Mus musculus Fan1 Fanconi-associated nuclease 1

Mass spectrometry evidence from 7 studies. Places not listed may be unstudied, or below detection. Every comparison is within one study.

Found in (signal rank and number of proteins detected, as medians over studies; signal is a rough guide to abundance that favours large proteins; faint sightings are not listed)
* striatum [rank 4300 of 7800 (1 study)]

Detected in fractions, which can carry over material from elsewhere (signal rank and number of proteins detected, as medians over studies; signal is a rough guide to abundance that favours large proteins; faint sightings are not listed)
* liver, nuclear extract [rank 680 of 6500 (1 study)]
* kidney, nuclear extract [rank 2000 of 7200 (1 study)]

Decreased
* splenic CD23+ B cells from mice, purified and stimulated in vitro | TLR9 ligand added vs none, in wild-type B cells stimulated with anti-IgM and anti-CD40 | 1.4× (n=4)
* splenic CD23+ B cells from mice, purified and stimulated in vitro | TLR9 ligand added vs none, in Rock1 knockout B cells stimulated with anti-IgM and anti-CD40 | 1.5× (n=4)
* cytoplasmic fraction of bone marrow cells from INR leukemic mice co-cultured with bone marrow endothelial cells | Compound 27 Elovl1 inhibitor (5 days) vs vehicle | 1.9× (n=3)
* hippocampus of 10-week-old male mice | CMTR1 conditional knockout (Emx1-Cre) vs wild type | 1.5× (n=4)
* sorted male germ cells from mouse testis | zygotene vs leptotene spermatocytes | quantified only in Leptotene (n=3)

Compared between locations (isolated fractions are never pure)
* Mus musculus | dorsal spinal cord vs dorsal root ganglia | quantified only in Spinal cord (n=6)
* Mus musculus nuclear extract | kidney vs liver, ZT4 | 4.6× lower (n=3)
* Mus musculus nuclear extract | kidney vs liver, ZT7 | 3.7× lower (n=3)
* Mus musculus nuclear extract | kidney vs liver, ZT10 | 3.1× lower (n=3)
* Mus musculus nuclear extract | lung vs liver, ZT7 | 66× lower (n=3)
* Mus musculus nuclear extract | lung vs liver, ZT10 | 36× lower (n=3)